== Abiraterone versus vehicle in human VCaP prostate cancer cells: protein changes ==

VCaP is a TMPRSS2-ERG fusion-positive human prostate cancer cell line that depends on androgen receptor signalling. Abiraterone inhibits CYP17A1, a key enzyme of androgen biosynthesis, and is used clinically to lower androgen levels in prostate cancer. Here the cells were exposed to abiraterone in culture and compared with vehicle-treated cells.

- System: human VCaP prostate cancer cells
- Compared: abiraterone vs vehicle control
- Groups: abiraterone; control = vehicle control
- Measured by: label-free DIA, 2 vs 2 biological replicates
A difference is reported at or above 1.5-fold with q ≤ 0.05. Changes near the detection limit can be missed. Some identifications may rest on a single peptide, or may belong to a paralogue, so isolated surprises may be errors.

Of 5143 proteins compared, 1 was higher and none lower in “abiraterone” than in “control”.

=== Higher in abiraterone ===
gene	name	fold change
DHCR24	Delta(24)-sterol reductase	1.9×

Delta(24)-sterol reductase (DHCR24) passed the threshold, rising 1.9-fold. DHCR24 catalyses the last step of cholesterol synthesis, converting desmosterol to cholesterol. In cultured cells, abiraterone's effect on androgen signalling depends on which steroid precursors are available, so a small proteomic response is not surprising.